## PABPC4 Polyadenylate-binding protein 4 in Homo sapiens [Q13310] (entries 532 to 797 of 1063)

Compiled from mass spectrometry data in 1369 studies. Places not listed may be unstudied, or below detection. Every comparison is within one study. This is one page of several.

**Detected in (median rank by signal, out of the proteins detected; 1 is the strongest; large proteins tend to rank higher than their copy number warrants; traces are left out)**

- pleura: #1300 of 5500 (1 study)
- monocyte-derived macrophages: #1200 of 4300 (9 studies, middle half 1100 to 1800)
- pelvis bone marrow: #1300 of 5500 (1 study)
- SK-BR-3 cells: #1300 of 5600 (3 studies, 840 to 1900)
- retina: #1100 of 4100 (2 studies, 600 to 1700)
- hippocampus: #1200 of 4200 (3 studies, 820 to 2200)
- colorectal adenoma: #1300 of 5200 (2 studies, 1200 to 1400)
- adipose-derived stem cells: #1000 of 3100 (1 study)
- cytotrophoblast progenitor cells: #970 of 2900 (1 study)
- T cells: #1200 of 4200 (6 studies, 270 to 2100)
- ARPE-19 cells: #1500 of 6600 (2 studies, 1300 to 1600)
- cortical neurons: #840 of 2200 (1 study)
- prefrontal cortex: #1300 of 5100 (2 studies, 990 to 1600)
- low-grade serous ovarian cancer cells: #1100 of 3400 (1 study)
- NLF cells: #1100 of 3600 (1 study)
- anus: #920 of 2600 (1 study)
- SK-HEP-1 cells: #1100 of 3600 (1 study)
- Burkitt lymphoma tumor: #1300 of 4900 (1 study)
- Caco-2 cells: #1300 of 4900 (6 studies, 1000 to 2100)
- OMM2.5 cells: #1100 of 3400 (1 study)
- HepaRG cells: #860 of 2200 (3 studies, 730 to 1100)
- SW1710 cells: #930 of 2500 (1 study)
- DKFZ-BT66 cells: #1400 of 5700 (1 study)
- pluripotent stem cell-derived neurons: #1200 of 4100 (1 study)
- MCF7-TR cells: #1000 of 3100 (1 study)
- DKFZ-BT40 cells: #1400 of 5600 (1 study)
- NCI-H292 cells: #840 of 2000 (1 study)
- diffuse intrinsic pontine glioma cells: #950 of 2600 (1 study)
- CD4+ CAR-T cells: #1300 of 5100 (1 study)
- HL-60 cells: #1300 of 4800 (4 studies, 490 to 1400)
- RMG-1 cells: #950 of 2500 (1 study)
- endothelial colony forming cells: #1700 of 8300 (1 study)
- patient-derived glioblastoma cells: #1200 of 4100 (1 study)
- WaGa cells (Homo sapiens with Merkel cell polyomavirus): #1200 of 4200 (1 study)
- oral squamous cell carcinoma: #1300 of 4600 (1 study)
- Merkel cell carcinoma xenograft tumor (Homo sapiens with Mus musculus): #2000 of 11000 (1 study)
- enteroids: #1500 of 6300 (1 study)
- lymphoblastoid cells: #1200 of 3600 (2 studies, 910 to 1400)
- bone marrow mesenchymal progenitor cells: #1100 of 3500 (1 study)
- 2-cell embryo: #1500 of 6100 (1 study)
- PeTa cells: #1200 of 3700 (1 study)
- AML blasts: #1500 of 5800 (2 studies, 900 to 2000)
- pancreatic neuroendocrine neoplasm: #1600 of 7000 (1 study)
- hepatic progenitor cells: #1100 of 3400 (1 study)
- bone marrow stromal stem cells: #1200 of 3700 (1 study)
- right atrial appendage: #1200 of 3900 (1 study)
- placenta barrier model: #1600 of 7000 (1 study)
- kidney organoids: #1200 of 3800 (2 studies, 1100 to 1300)
- HMEC-1 cells: #1100 of 3300 (1 study)
- HCT-15 cells: #1500 of 5900 (2 studies, 190 to 2800)
- B cells: #1400 of 4900 (2 studies, 1100 to 1600)
- CHP-212 cells: #860 of 1900 (1 study)
- esophagus: #1300 of 4600 (4 studies, 1000 to 1600)
- vertebra: #1500 of 5700 (1 study)
- prostate cancer organoids: #1700 of 7100 (1 study)
- JeKo-1 cells: #1500 of 5500 (1 study)
- bone marrow mesenchymal stromal cells: #1400 of 4800 (2 studies, 1200 to 1600)
- interventricular septum: #1500 of 5400 (1 study)
- HPAF-II cells: #1200 of 3800 (2 studies, 1200 to 1300)
- placental villi: #1100 of 3200 (1 study)
- Patu-T cells: #1100 of 2800 (1 study)
- iPSC-derived cortical neurons: #1500 of 5500 (2 studies, 1000 to 1900)
- AsPC-1 cells: #1300 of 4000 (3 studies, 1100 to 1600)
- MDA-MB-415 cells: #1300 of 4000 (1 study)
- QH cells: #1200 of 3500 (1 study)
- 786-O cells: #820 of 1600 (1 study)
- hepatocyte-like cells: #1200 of 3300 (1 study)
- liver: #1400 of 4600 (20 studies, middle half 1200 to 1600)
- NCM460 cells: #750 of 1300 (1 study)
- Purkinje cells: #1200 of 3400 (1 study)
- SNU-475 cells: #660 of 1000 (1 study)
- type 2 skeletal muscle fibers: #890 of 1900 (1 study)
- dental pulp stem cells: #1400 of 4400 (1 study)
- soleus muscle: #1400 of 4700 (2 studies, 770 to 2000)
- dermal lymphatic endothelial cells: #1400 of 4600 (1 study)
- CD34+ bone marrow cells: #1300 of 4100 (1 study)
- liver microtissues: #750 of 1300 (1 study)
- type 1 skeletal muscle fibers: #900 of 1900 (1 study)
- peripheral blood leukemia cells: #1600 of 5600 (3 studies, 1400 to 2000)
- right ventricle myocardium: #1100 of 2600 (1 study)
- ERα-CALUX cells: #1400 of 4700 (1 study)
- kidney tubules: #1500 of 5000 (1 study)
- heart: #1100 of 2800 (5 studies, 420 to 1300)
- SCaBER cells: #1600 of 5400 (1 study)
- ovary: #1300 of 3600 (2 studies, 860 to 1700)
- differentiated SH-SY5Y cells: #780 of 1300 (1 study)
- left ventricle myocardium: #1100 of 2700 (2 studies, 1100 to 1200)
- CHME3 cells: #1300 of 3800 (1 study)
- maternal-fetal contact region: #750 of 1200 (1 study)
- melanoma tumor: #1100 of 2700 (1 study)
- testis: #1300 of 3900 (2 studies, 860 to 1800)
- cartilage chondrocytes: #1200 of 3100 (1 study)
- vertebra bone marrow: #1600 of 5400 (1 study)
- tear fluid: #1200 of 3100 (3 studies, 1200 to 1700)
- peripheral blood mononuclear cells: #1700 of 6100 (4 studies, 1200 to 3400)
- Huh7 cells (Homo sapiens with Zika virus): #930 of 1800 (1 study)
- pelvis: #1600 of 5400 (1 study)
- low-density neutrophils: #1200 of 3200 (1 study)
- UPMM2 cells: #1200 of 3000 (1 study)
- hepatocytes: #1300 of 3500 (7 studies, 900 to 1700)
- kidney tubulointerstitium: #1800 of 6800 (1 study)
- CD4+CCR6+ T cells: #1600 of 5000 (1 study)
- menstrual blood-derived mesenchymal stem cells: #800 of 1300 (1 study)
- temporal cortex: #1600 of 4800 (2 studies, 1100 to 2000)
- RERF-LC-KJ cells: #1300 of 3300 (1 study)
- microglia: #1900 of 7200 (1 study)
- hTERT-BJ-5ta fibroblasts: #1100 of 2300 (1 study)
- muscle-tendon tissue: #1200 of 3000 (1 study)
- coronary artery smooth muscle cells: #1400 of 3600 (2 studies, 1100 to 1700)
- NUGC cells: #1100 of 2200 (1 study)
- thyroid gland: #1500 of 4100 (2 studies)
- cerebral cortex: #1700 of 5600 (3 studies, 1700 to 2400)
- peripheral blood leukocytes: #1500 of 4100 (1 study)
- skin organoid epidermis: #2000 of 7100 (1 study)
- peripheral blood AML blasts: #1700 of 5500 (1 study)
- Hs68 cells: #790 of 1200 (1 study)
- UPMM3 cells: #1300 of 3200 (1 study)
- myotubes: #1200 of 2500 (3 studies, 960 to 1400)
- circulating osteoprogenitor cells: #1300 of 2900 (1 study)
- OCI-AML2 cells: #1700 of 5200 (2 studies, 1000 to 2400)
- CuFi-5 cells: #1400 of 3700 (1 study)
- internal thoracic artery endothelial cells: #1300 of 3000 (1 study)
- bronchoalveolar lavage fluid: #1300 of 3200 (2 studies, 1200 to 1500)
- CD8+ CAR-T cells: #1900 of 6400 (1 study)
- SUIT-2.028 cells: #1000 of 1700 (1 study)
- nasal epithelium ALI culture (Homo sapiens with Severe acute respiratory syndrome coronavirus 2): #1600 of 4300 (1 study)
- glioblastoma stem cells: #1300 of 2900 (2 studies, 1200 to 1400)
- HMC3 cells: #2200 of 8100 (2 studies, 2100 to 2200)
- lung tumor: #1700 of 4700 (5 studies, 950 to 2400)
- urinary bladder: #1300 of 3100 (2 studies, 370 to 2300)
- LX-2 cells: #2100 of 7300 (2 studies, 1800 to 2300)
- HFF cells infected with parasites (Toxoplasma gondii with Homo sapiens): #1500 of 4000 (1 study)
- Tig120 fibroblasts: #1400 of 3500 (1 study)
- lung: #1500 of 4000 (8 studies, middle half 1100 to 1900)
- differentiated neural progenitor cells: #1900 of 5900 (1 study)
- MKN45 cells: #1200 of 2400 (1 study)
- aortic valve: #1500 of 3800 (1 study)
- nasal epithelium ALI culture: #1600 of 4300 (1 study)
- myocardium: #1300 of 2800 (1 study)
- teratoma: #1400 of 3400 (1 study)
- bone marrow leukemic blasts: #1200 of 2200 (1 study)
- jejunal enteroids: #2000 of 6700 (1 study)
- differentiated neurons: #1400 of 3200 (1 study)
- hepatocyte spheroids: #1400 of 3200 (3 studies, 1300 to 1800)
- H1944 cells: #1300 of 2700 (1 study)
- kidney cortex: #2000 of 6200 (1 study)
- adrenal medulla: #1300 of 2400 (1 study)
- parietal cortex: #1600 of 3700 (1 study)
- 1411H cells: #1200 of 2100 (1 study)
- pheochromocytoma cells: #1600 of 3600 (1 study)
- spleen: #1500 of 3200 (1 study)
- paraganglioma: #1500 of 3500 (1 study)
- frontal cortex: #1600 of 3900 (4 studies, 960 to 2100)
- ABC-1 cells: #1500 of 3300 (1 study)
- myospheres: #1300 of 2500 (1 study)
- synovial fibroblasts: #2000 of 6000 (1 study)
- rectal cancer: #1700 of 4000 (1 study)
- ML-2 cells: #2000 of 5800 (1 study)
- decidua: #1100 of 1900 (1 study)
- leukemic stem/progenitor cells: #2300 of 7800 (1 study)
- gastric tumor tissue: #1000 of 1500 (1 study)
- thyroid: #1200 of 1900 (3 studies, 840 to 1200)
- thoracic aorta: #2200 of 6800 (1 study)
- LGG275 astrocytoma cells: #1900 of 5300 (1 study)
- BPH1 cells: #1100 of 1600 (1 study)
- SupT1 cells: #1300 of 2300 (1 study)
- seminal vesicle: #1200 of 1800 (1 study)
- acute myeloid leukemia cells: #1800 of 4300 (1 study)
- T-ALL cells: #1200 of 2100 (1 study)
- placenta: #1400 of 2500 (1 study)
- mature monocyte-derived dendritic cells: #1700 of 3800 (1 study)
- colorectal tumor: #1700 of 4000 (5 studies, 1000 to 1800)
- skull: #2000 of 5100 (1 study)
- honeycomb cyst airway: #1600 of 3500 (1 study)
- mobilized peripheral blood CD34+ cells: #2500 of 8300 (1 study)
- trigeminal ganglion: #1300 of 2300 (1 study)
- alveolar type 2 epithelial cells: #1400 of 2600 (1 study)
- sensorimotor cortex: #1600 of 3200 (1 study)
- NUGC-4 cells: #1300 of 2300 (1 study)
- SW1463 cells: #2600 of 8600 (1 study)
- skeletal muscle myotubes: #1600 of 3400 (2 studies, 1500 to 1800)
- skin tumor: #2300 of 6500 (1 study)
- skin: #1700 of 3400 (7 studies, 920 to 2200)
- colon: #1900 of 4400 (7 studies, 1100 to 2800)
- bone marrow: #1800 of 3800 (2 studies, 1200 to 2300)
- mature monocyte-derived dendritic cells (Homo sapiens with human herpesvirus 1): #1800 of 3800 (1 study)
- intrahepatic cholangiocarcinoma cell lines: #1500 of 2700 (1 study)
- high-grade glioma: #1700 of 3500 (2 studies, 1400 to 2000)
- monocyte-derived mature dendritic cells (Homo sapiens with Human alphaherpesvirus 2): #1800 of 3900 (1 study)
- Huh7 cells (Homo sapiens with Dengue virus): #1200 of 1800 (1 study)
- brown adipocytes: #1600 of 3100 (1 study)
- monocyte-derived mature dendritic cells: #1800 of 3900 (1 study)
- intestinal organoid monolayers (Homo sapiens with microbial community): #2300 of 6300 (1 study)
- middle temporal gyrus: #1700 of 3200 (1 study)
- cerebellum: #1800 of 3800 (2 studies, 1000 to 2600)
- esophageal epithelium: #1500 of 2500 (1 study)
- HBLAK cells: #1400 of 2400 (1 study)
- colon mucosa: #1800 of 3700 (4 studies, 1600 to 2100)
- metastatic tumor: #1400 of 2100 (1 study)
- monocyte-derived mature dendritic cells (Homo sapiens with Human alphaherpesvirus 1): #1900 of 3900 (1 study)
- brain: #2100 of 5100 (3 studies, 810 to 2400)
- mature monocyte-derived dendritic cells (Homo sapiens with human herpesvirus 2): #1900 of 3800 (1 study)
- substantia nigra: #2100 of 5000 (2 studies, 2000 to 2300)
- naive T cells: #2200 of 5400 (1 study)
- air-liquid interface bronchial epithelial cultures (Homo sapiens with Rhinovirus C): #1300 of 1900 (1 study)
- fibroblastic foci: #1600 of 2700 (1 study)
- ReN-derived astrocytes: #1500 of 2300 (1 study)
- tumor interstitial fluid: #1500 of 2200 (1 study)
- PANC-1 and stellate cell co-culture: #1500 of 2200 (1 study)
- ascending colon: #1500 of 2300 (1 study)
- lymph node: #1400 of 2000 (1 study)
- kidney: #2000 of 4200 (4 studies, 1600 to 2500)
- nasal mucosa: #2000 of 4000 (1 study)
- colon goblet cells: #2600 of 6800 (1 study)
- intermediate monocytes: #2100 of 4100 (1 study)
- carotid atherosclerotic plaque: #2200 of 4400 (1 study)
- tonsil: #2000 of 3600 (2 studies, 860 to 3100)
- olfactory mucosa: #1900 of 3300 (1 study)
- chronic lymphocytic leukemia cells: #2000 of 3800 (3 studies, 1500 to 2200)
- glioblastoma tumor: #1900 of 3100 (1 study)
- skull bone marrow: #2200 of 4300 (1 study)
- regulatory T cells: #1900 of 3100 (1 study)
- adipocytes: #2100 of 3700 (2 studies, 1900 to 2300)
- entorhinal cortex: #2400 of 4800 (1 study)
- transplanted colon organoids: #2300 of 4700 (1 study)
- hippocampal graft (Homo sapiens with Mus musculus): #3000 of 7600 (1 study)
- thymus: #1900 of 3100 (1 study)
- memory T cells: #2600 of 5500 (1 study)
- epidermis: #1800 of 2600 (1 study)
- induced regulatory T cells: #2100 of 3500 (1 study)
- activated CD4+ T cells: #2000 of 3400 (1 study)
- iris: #1800 of 2800 (1 study)
- monocytes: #1900 of 2900 (2 studies, 1700 to 2100)
- perirhinal cortex: #2500 of 4900 (1 study)
- monocytes (Homo sapiens with Zika virus): #1900 of 2800 (1 study)
- subcutaneous adipose tissue: #2500 of 4800 (2 studies, 2200 to 2700)
- skin mast cells: #1900 of 2900 (1 study)
- sonicate fluid: #1900 of 2700 (1 study)
- intestinal epithelial cell monolayers: #2700 of 5500 (1 study)
- dorsolateral prefrontal cortex: #2000 of 2800 (1 study)
- frontal lobe: #2000 of 3000 (1 study)
- neutrophils: #2400 of 3900 (2 studies, 1700 to 3000)
- meninges: #2100 of 3100 (1 study)
- macrophages: #2300 of 3600 (2 studies, 2200 to 2300)
- blood neutrophils: #2600 of 4500 (2 studies, 2600 to 2700)
- craniopharyngioma: #2400 of 3600 (1 study)
- white matter: #2500 of 3600 (3 studies, 890 to 3400)
- temporal artery: #2800 of 4200 (1 study)
- jejunal mucosa: #3500 of 6400 (1 study)
- brainstem: #2800 of 4000 (1 study)
- jejunal enterocytes: #3500 of 6200 (1 study)

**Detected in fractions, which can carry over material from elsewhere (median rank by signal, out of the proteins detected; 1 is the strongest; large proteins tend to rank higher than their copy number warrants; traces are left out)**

- HIPEC cells, extracellular vesicles: #35 of 2200 (1 study)
- HEK293T cells, microsomes: #63 of 6400 (1 study)
- HIPEC cells, extracellular vesicles (Homo sapiens with Human betaherpesvirus 5): #52 of 2300 (1 study)
- fibroblasts, organelles (Homo sapiens with Murine respirovirus): #100 of 6700 (1 study)
- fibroblasts, organelles: #110 of 6700 (1 study)
- HEK293 cells, polysome fractions 11-20: #79 of 2300 (1 study)
- HEK293 cells, polysome fractions 9-10: #96 of 2900 (1 study)
- LAPC-4 cells, extracellular vesicles: #140 of 5600 (1 study)
- HEK293 cells, cytosol: #130 of 3500 (1 study)
- HEK293F cells, cytoplasm: #190 of 5700 (1 study)
- HEK293F cells, sucrose cushion pellet: #120 of 2000 (1 study)
- mammary epithelial cells, ribosomes: #84 of 880 (1 study)
- K562 cells, NP-40-soluble fraction: #220 of 5400 (1 study)
- rhabdomyosarcoma cells, membranes: #200 of 4500 (1 study)
- BLaER1 cells, chromatin: #210 of 4800 (1 study)